# Protein changes in Sorghum bicolor BTx623 seeds between 12 and 22 days after anthesis (rows 1–251 of 1511)

Whole developing seeds of the sorghum reference cultivar BTx623 were compared at 22 and 12 days after flowering by label-free data-independent acquisition proteomics. Over this period the grain moves from active filling toward maturation and the start of desiccation. The samples are whole seeds, so the pericarp and embryo are included along with the endosperm.

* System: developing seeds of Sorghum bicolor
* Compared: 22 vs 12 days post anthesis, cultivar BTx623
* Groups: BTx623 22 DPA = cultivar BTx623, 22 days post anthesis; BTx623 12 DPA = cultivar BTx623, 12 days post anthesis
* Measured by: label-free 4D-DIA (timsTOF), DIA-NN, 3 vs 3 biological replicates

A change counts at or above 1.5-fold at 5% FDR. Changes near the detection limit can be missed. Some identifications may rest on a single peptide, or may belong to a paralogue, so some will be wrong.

Of 7642 proteins compared, 721 were higher and 790 lower in “BTx623 22 DPA” than in “BTx623 12 DPA”.

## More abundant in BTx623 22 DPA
gene	protein_name	fold	consistent_replicates	q
SORBI_3003G081900	SHSP domain-containing protein	400×	3/3	2e-07
SORBI_3006G196700	Uncharacterized protein	320×	3/3	3e-07
SORBI_3007G088300	Seed maturation protein	310×	3/3	2e-05
SORBI_3003G082000	Uncharacterized protein	280×	3/3	1e-06
SORBI_3003G011400	Water stress and hypersensitive response domain-containing protein	170×	3/3	3e-06
SORBI_3001G418500	VOC domain-containing protein	130×	3/3	3e-07
SORBI_3007G004900	Uncharacterized protein	100×	3/3	9e-07
SORBI_3001G091000	SMP domain-containing protein	86×	3/3	1e-05
SORBI_3001G438000	SHSP domain-containing protein	82×	3/3	3e-07
SORBI_3001G144900	Cupin type-1 domain-containing protein	48×	3/3	6e-05
SORBI_3001G497700	SMP domain-containing protein	44×	3/3	3e-06
SORBI_3003G395000	Cysteine proteinase	41×	3/3	3e-06
SORBI_3006G132300	chitinase	37×	3/3	7e-06
SORBI_3002G141800	Uncharacterized protein	35×	3/3	4e-06
SORBI_3009G104500	Em protein	35×	3/3	0.0001
SORBI_3009G104600	Late embryogenesis abundant protein	35×	3/3	8e-07
SORBI_3002G243100	Uncharacterized protein	35×	3/3	4e-05
SORBI_3009G168800	Uncharacterized protein	33×	3/3	2e-06
SORBI_3003G271800	Uncharacterized protein	31×	3/3	2e-05
SORBI_3001G354800	Uncharacterized protein	31×	3/3	3e-05
SORBI_3004G111500	Uncharacterized protein	31×	3/3	3e-06
SORBI_3001G515700	Uncharacterized protein	28×	3/3	3e-06
SORBI_3009G037100	Uncharacterized protein	28×	3/3	0.0003
SORBI_3004G047900	CBS domain-containing protein	25×	3/3	3e-05
SORBI_3010G059800	Fe2OG dioxygenase domain-containing protein	24×	3/3	8e-07
SORBI_3003G061500	Uncharacterized protein	23×	3/3	0.0008
SORBI_3001G113400	Seed maturation protein PM41	22×	3/3	2e-05
SORBI_3004G092700	SHSP domain-containing protein	22×	3/3	0.0004
SORBI_3003G039400	SHSP domain-containing protein	20×	3/3	3e-07
SORBI_3002G111400	HMA domain-containing protein	19×	3/3	1e-05
SORBI_3004G281700	Uncharacterized protein	18×	3/3	5e-05
SORBI_3001G109000	Uncharacterized protein	18×	3/3	0.01
SORBI_3009G171400	NADP-dependent oxidoreductase domain-containing protein	17×	3/3	0.0002
SORBI_3010G211100	Uncharacterized protein	17×	3/3	3e-05
SORBI_3007G029800	Non-specific lipid-transfer protein	17×	3/3	0.001
SORBI_3004G142500	SMP domain-containing protein	16×	3/3	0.0001
SORBI_3006G064400	Desiccation-related protein PCC13-62	16×	3/3	6e-05
SORBI_3009G215700	Uncharacterized protein	15×	3/3	0.0001
SORBI_3003G295600	Uncharacterized protein	15×	3/3	9e-05
SORBI_3001G426000	SHSP domain-containing protein	15×	3/3	2e-07
SORBI_3007G075301	Knottins-like domain-containing protein	15×	3/3	2e-05
SORBI_3006G053400	Uncharacterized protein	15×	3/3	8e-05
SORBI_3002G138000	Core Histone H2A/H2B/H3 domain-containing protein	15×	3/3	4e-05
SORBI_3006G005600	Histidine kinase/HSP90-like ATPase domain-containing protein	14×	3/3	2e-07
SORBI_3002G211300	Alanine aminotransferase 2	14×	3/3	3e-06
SORBI_3005G138500	Uncharacterized protein	13×	3/3	2e-05
SORBI_3001G200700	Uncharacterized protein	13×	3/3	6e-05
SORBI_3003G156000	chitinase	13×	3/3	1e-05
SORBI_3010G041900	Dehydrin	13×	3/3	0.0002
SORBI_3008G034300	Uncharacterized protein	13×	3/3	9e-05
SORBI_3002G393100	Uncharacterized protein	12×	3/3	3e-05
SORBI_3007G152800	Glutamate decarboxylase	12×	3/3	8e-06
SORBI_3007G109800	SMP domain-containing protein	12×	3/3	3e-06
SORBI_3010G059900	Fe2OG dioxygenase domain-containing protein	12×	3/3	8e-06
SORBI_3004G335500	Carboxypeptidase	12×	3/3	0.001
SORBI_3001G492000	Uncharacterized protein	12×	3/3	0.002
SORBI_3004G321000	SHSP domain-containing protein	12×	3/3	2e-05
SORBI_3002G383500	Uncharacterized protein	12×	3/3	0.0003
SORBI_3003G104600	NmrA-like domain-containing protein	11×	3/3	6e-06
SORBI_3006G084100	TMEM205-like domain-containing protein	11×	3/3	0.0004
SORBI_3004G195900	SMP domain-containing protein	11×	3/3	0.0001
SORBI_3003G270200	Dehydrin	11×	3/3	0.0001
SORBI_3003G283700	Uncharacterized protein	11×	3/3	2e-05
SORBI_3003G130400	Uncharacterized protein	10×	3/3	0.0002
SORBI_3010G161600	Peroxidase	9.9×	3/3	6e-05

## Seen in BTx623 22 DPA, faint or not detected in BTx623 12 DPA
symbol	description	replicates_detected
SORBI_3002G416100	Uncharacterized protein	3/3
SORBI_3009G115200	Late embryogenesis abundant protein LEA-2 subgroup domain-containing protein	3/3
SORBI_3003G082500	SHSP domain-containing protein	3/3
SORBI_3001G118600	Uncharacterized protein	3/3
SORBI_3002G401400	VOC domain-containing protein	3/3
SORBI_3004G197100	Glycine-rich protein	3/3
SORBI_3003G130200	Uncharacterized protein	3/3
SORBI_3004G005900	Peptidase S1 domain-containing protein	3/3
SORBI_3003G082100	SHSP domain-containing protein	3/3
SORBI_3010G256100	Bifunctional inhibitor/plant lipid transfer protein/seed storage helical domain-containing protein	3/3
SORBI_3002G186500	Mitochondrial pyruvate carrier	3/3
SORBI_3001G092600	BI1-like protein	3/3
SORBI_3004G139100	Uncharacterized protein	3/3
SORBI_3004G263100	SHSP domain-containing protein	3/3
SORBI_3007G206100	Uncharacterized protein	3/3
SORBI_3010G266900	DUF668 domain-containing protein	3/3
SORBI_3004G347500	Uncharacterized protein	3/3
SORBI_3006G132100	chitinase	3/3
SORBI_3001G145700	Uncharacterized protein	3/3
SORBI_3001G025101	AB hydrolase-1 domain-containing protein	3/3
SORBI_3002G366100	NAD-dependent epimerase/dehydratase domain-containing protein	3/3
SORBI_3003G435700	Uncharacterized protein	3/3
SORBI_3004G105800	Peroxidase	3/3
SORBI_3003G312300	homocysteine S-methyltransferase	3/3
SORBI_3007G143800	Uncharacterized protein	3/3
SORBI_3007G003500	Uncharacterized protein	3/3
SORBI_3001G012000	4-hydroxyphenylacetaldehyde oxime monooxygenase	3/3
SORBI_3005G206100	Uncharacterized protein	3/3
DHN1		3/3
SORBI_3007G153600	HVA22-like protein	3/3
SORBI_3004G197000	Glycine-rich protein	3/3
SORBI_3003G308000	Uncharacterized protein	3/3
SORBI_3003G364400	Ferredoxin	3/3
SORBI_3006G074200	Bifunctional inhibitor/plant lipid transfer protein/seed storage helical domain-containing protein	3/3
SORBI_3004G196000	SMP domain-containing protein	3/3
SORBI_3009G072100	C3H1-type domain-containing protein	3/3
SORBI_3004G092800	SHSP domain-containing protein	3/3
SORBI_3004G155400	Uncharacterized protein	3/3
SORBI_3003G124700	PQ-loop repeat family protein / transmembrane family protein	3/3
SORBI_3003G442500	Glycosyltransferase 2-like domain-containing protein	3/3
SORBI_3006G202500	Ubiquinol oxidase	3/3
SORBI_3010G246600	Xyloglucan endotransglucosylase/hydrolase	3/3
SORBI_3001G423100	Nucleotide exchange factor Fes1 domain-containing protein	3/3
SORBI_3004G094500	histone deacetylase	3/3
SORBI_3001G425600	SHSP domain-containing protein	3/3
SORBI_3002G118300	Uncharacterized protein	3/3
SORBI_3001G086800	Cysteine proteinase	3/3
SORBI_3004G243300	Uncharacterized protein	3/3
SORBI_3001G513300	MsrB domain-containing protein	3/3
SORBI_3005G215601	Bowman-Birk serine protease inhibitors family domain-containing protein	3/3
SORBI_3001G391300	Hexosyltransferase	3/3
SORBI_3010G105500	Uncharacterized protein	3/3
SORBI_3004G196900	Glycine-rich protein	3/3
SORBI_3006G150400	Uncharacterized protein	3/3
SORBI_3001G381700	Uncharacterized protein	3/3

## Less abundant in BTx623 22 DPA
gene	name	fold	consistent_replicates	q
SORBI_3003G385500	Lipoxygenase	14×	3/3	3e-05
SORBI_3002G109100	Bifunctional inhibitor/plant lipid transfer protein/seed storage helical domain-containing protein	12×	3/3	2e-05
SORBI_3004G207500	GDSL esterase/lipase	11×	3/3	0.0004
SORBI_3001G015700	GDSL esterase/lipase	10×	3/3	2e-05
SORBI_3005G050200	Abscisic stress ripening	9.9×	3/3	2e-05
SORBI_3008G031000	Non-specific lipid-transfer protein	9.9×	3/3	6e-05
SORBI_3001G516000	chitinase	9.5×	3/3	3e-06
SORBI_3002G322000	Sugar phosphate transporter domain-containing protein	9.1×	3/3	0.0004
SORBI_3010G008200	Bifunctional inhibitor/plant lipid transfer protein/seed storage helical domain-containing protein	8.1×	2/2	3e-05
SORBI_3009G048100	Fungal lipase-type domain-containing protein	8×	3/3	4e-05
SORBI_3003G385900	Lipoxygenase	7.1×	3/3	2e-06
SORBI_3004G257700	Peptidase A1 domain-containing protein	7.1×	3/3	2e-06
SORBI_3001G125900	Lipoxygenase	6.9×	3/3	3e-06
SORBI_3006G268200	NADPH-protochlorophyllide oxidoreductase	6.4×	3/3	0.02
SORBI_3005G071200	Knottin scorpion toxin-like domain-containing protein	6.1×	3/3	0.0006
SORBI_3004G078600	Lipoxygenase	6.1×	3/3	2e-06
SORBI_3008G068900	Uncharacterized protein	5.8×	3/3	1e-05
SORBI_3007G161500	Proton gradient regulation 5	5.8×	3/3	0.003
SORBI_3002G416000	Pectinesterase	5.7×	3/3	0.0005
SORBI_3003G330800	Bifunctional inhibitor/plant lipid transfer protein/seed storage helical domain-containing protein	5.3×	2/2	0.001
SORBI_3009G043000	Thioredoxin domain-containing protein	5.2×	3/3	0.006
SORBI_3005G078500	Bifunctional inhibitor/plant lipid transfer protein/seed storage helical domain-containing protein	5.1×	3/3	7e-05
SORBI_3009G086100	Peroxidase	5×	3/3	0.0001
SORBI_3005G186200	Patatin	4.9×	3/3	9e-06
SORBI_3005G140001	Xyloglucan endotransglucosylase/hydrolase	4.9×	2/2	0.001
SORBI_3008G048600	Cystatin domain-containing protein	4.6×	2/2	0.002
SORBI_3005G186400	Patatin	4.4×	3/3	4e-06
SORBI_3001G206200	NADPH-protochlorophyllide oxidoreductase	4.4×	3/3	2e-05
SORBI_3002G314800	L-ascorbate oxidase	4.3×	3/3	2e-05
SORBI_3002G337600	Uncharacterized protein	4.3×	3/3	7e-05
SORBI_3009G210700	Bifunctional inhibitor/plant lipid transfer protein/seed storage helical domain-containing protein	4.3×	3/3	0.0002
SORBI_3001G189000	Peroxidase	4.2×	3/3	3e-05
SORBI_3001G449700	hydroperoxide dehydratase	4.2×	3/3	4e-05
SORBI_3004G302500	Thylakoid lumenal protein TL20.3, chloroplastic	4.1×	3/3	7e-05
SORBI_3004G093200	hydroperoxide dehydratase	4×	3/3	7e-05
SORBI_3002G320700	Protein LHCP TRANSLOCATION DEFECT	4×	3/3	0.0004
SORBI_3008G039600	signal-recognition-particle GTPase	4×	2/2	0.0007
SORBI_3008G049200	Abscisic stress ripening	4×	3/3	0.0001
SORBI_3006G006100	Uncharacterized protein	4×	3/3	7e-06
SORBI_3009G088700	Uncharacterized protein	3.9×	2/2	0.03
SORBI_3005G110000	Bifunctional inhibitor/plant lipid transfer protein/seed storage helical domain-containing protein	3.9×	3/3	0.0002
SORBI_3006G009100	Dipeptidylpeptidase IV N-terminal domain-containing protein	3.9×	3/3	3e-05
SORBI_3006G005400	VWFA domain-containing protein	3.8×	3/3	4e-05
SORBI_3007G001600	Uncharacterized protein	3.8×	3/3	0.002
SORBI_3001G011400	CRAL-TRIO domain-containing protein	3.8×	3/3	4e-05
SORBI_3007G040900	Embryo surrounding factor 1 brassicaceae domain-containing protein	3.7×	3/3	4e-05
SORBI_3002G352401	Uncharacterized protein	3.6×	3/3	0.0005
SORBI_3005G079300	Terpene synthase	3.6×	3/3	3e-05
SORBI_3010G156100	GDSL esterase/lipase	3.6×	3/3	1e-05
SORBI_3010G255600	Maintenance of Photosystem II under High light 2 C-terminal domain-containing protein	3.6×	3/3	6e-05
SORBI_3004G247400	EF-hand domain-containing protein	3.6×	3/3	4e-06
SORBI_3001G005500	Sigma 54 modulation/S30EA ribosomal protein C-terminal domain-containing protein	3.6×	2/2	0.003
SORBI_3004G352500	V-type proton ATPase subunit F	3.6×	3/3	0.03
SORBI_3010G044500	Esterase	3.5×	3/3	0.003
SORBI_3003G295300	Uncharacterized protein	3.5×	2/2	0.02
SORBI_3002G027600	non-specific serine/threonine protein kinase	3.5×	3/3	1e-05
SORBI_3002G116700	Thaumatin-like protein	3.4×	3/3	0.002
SORBI_3003G360700	Phospholipid/glycerol acyltransferase domain-containing protein	3.4×	3/3	2e-05
SORBI_3003G231900	Uncharacterized protein	3.4×	3/3	0.01
SORBI_3009G066100	Glycosyltransferase	3.4×	3/3	0.001
SORBI_3007G027301	Glycosyltransferase	3.4×	3/3	0.003
SORBI_3002G333700	Pterin-binding domain-containing protein	3.3×	3/3	0.0002
SORBI_3003G107300	Uncharacterized protein	3.3×	3/3	3e-05
SORBI_3009G034500	MDR-like ABC transporter	3.3×	3/3	0.02
SORBI_3006G009000	VWFA domain-containing protein	3.3×	3/3	3e-05

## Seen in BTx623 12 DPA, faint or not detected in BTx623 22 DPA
gene	protein	replicates_detected
SORBI_3004G203000	Cytochrome P450	3/3
SORBI_3003G411100	Omega-hydroxypalmitate O-feruloyl transferase	3/3
SORBI_3001G048766	Mitochondrial pyruvate carrier	3/3
SORBI_3005G074600	Bifunctional inhibitor/plant lipid transfer protein/seed storage helical domain-containing protein	3/3
Sb2276s002020	FAS1 domain-containing protein	3/3
SORBI_3001G354900	Uncharacterized protein	3/3
SORBI_3010G070900	Meiosis 5	3/3
SORBI_3009G038800	GINS subunit domain-containing protein	3/3
SORBI_3006G140801	Uncharacterized protein	3/3
SORBI_3003G327800	Uncharacterized protein	3/3
SORBI_3005G116200	Uncharacterized protein	3/3
SORBI_3010G048600	Glycosyltransferase	3/3
SORBI_3004G234200	peptidylprolyl isomerase	3/3
SORBI_3009G070600	Acid phosphatase	3/3
SORBI_3001G459400	TF-B3 domain-containing protein	3/3
SORBI_3006G151100	Uncharacterized protein	3/3
Sb0067s002010	Cell wall invertase	3/3
SORBI_3002G408800	[RNA-polymerase]-subunit kinase	3/3
SORBI_3004G000700	Fe2OG dioxygenase domain-containing protein	3/3
SORBI_3003G044800	Peptidase A1 domain-containing protein	3/3
SORBI_3003G052000	Neprosin PEP catalytic domain-containing protein	3/3
SORBI_3009G239400	Bifunctional inhibitor/plant lipid transfer protein/seed storage helical domain-containing protein	3/3
SORBI_3006G209300	Uncharacterized protein	3/3
SORBI_3001G542100	Uncharacterized protein	3/3
SORBI_3009G048300	Factor of DNA methylation 1-5/IDN2 domain-containing protein	3/3
SORBI_3005G186100	Patatin	3/3
SORBI_3003G272200	Transcription factor	3/3
SORBI_3003G092400	RING-type E3 ubiquitin transferase	3/3
SORBI_3001G026500	SBP-type domain-containing protein	3/3
SORBI_3003G070600	Uncharacterized protein	3/3
SORBI_3003G375300	Hexosyltransferase	3/3
SORBI_3003G309600	Uncharacterized protein	3/3
SORBI_3006G013300	Protein kinase domain-containing protein	3/3
SORBI_3003G275200	Methyltransferase type 11 domain-containing protein	3/3
SORBI_3002G329900	Histone H2A	3/3
rpl23-B	Large ribosomal subunit protein uL23cy	3/3
SORBI_3008G131700	PsbP C-terminal domain-containing protein	3/3
SORBI_3010G017800	LIMR family protein	3/3
SORBI_3001G337400	Phosphatidylinositol-specific phospholipase C X domain-containing protein	3/3
SORBI_3003G283100	Subtilisin-like protease	3/3
SORBI_3006G153700	CN hydrolase domain-containing protein	3/3
SORBI_3003G054400	NAB domain-containing protein	3/3
SORBI_3009G027800	Phosphoinositide phospholipase C	3/3
SORBI_3001G449800	Protein kinase domain-containing protein	3/3
SORBI_3001G266300	Proline-rich protein	3/3
SORBI_3003G364300	chitinase	3/3
SORBI_3003G239700	Uncharacterized protein	3/3
SORBI_3001G215300	Aminotransferase class I/classII large domain-containing protein	3/3
SORBI_3001G435000	Alpha/beta hydrolase fold-3 domain-containing protein	3/3
SORBI_3001G221900	3-ketoacyl-CoA synthase	3/3
SORBI_3001G363100	UspA domain-containing protein	3/3
SORBI_3001G531500	Uncharacterized protein	3/3
SORBI_3004G198000	Protein kinase domain-containing protein	3/3
SORBI_3001G485100	DUF7880 domain-containing protein	3/3
SORBI_3006G057300	Fe2OG dioxygenase domain-containing protein	3/3
SORBI_3002G004000	Photosynthetic NDH subunit of lumenal location 3, chloroplastic	3/3
SORBI_3008G115900	Mitochondrial substrate carrier family protein ucpB	3/3
SORBI_3006G118800	GDSL esterase/lipase	3/3
SORBI_3002G070800	Glycosyltransferase	3/3
SORBI_3010G177200	Polyadenylate-binding protein	3/3
SORBI_3003G094200	Alanyl-transfer RNA synthetases family profile domain-containing protein	3/3
SORBI_3004G097800	Abscisic acid receptor PYL2	3/3
SORBI_3003G440900	Cell wall invertase	3/3
SORBI_3002G337400	Glycosyltransferase	3/3
SORBI_3001G233400	Citrate transporter-like domain-containing protein	3/3
SORBI_3009G153500	PGG domain-containing protein	3/3

The largest increases are in desiccation-related proteins: late embryogenesis abundant proteins, the Em protein, seed maturation proteins and several small heat shock proteins. Lipoxygenases, lipid-transfer proteins, GDSL lipases, chlorophyll a-b binding protein and NADPH-protochlorophyllide oxidoreductase decrease. The loss of the chlorophyll-related proteins probably reflects the green pericarp losing its chlorophyll rather than a change in the endosperm.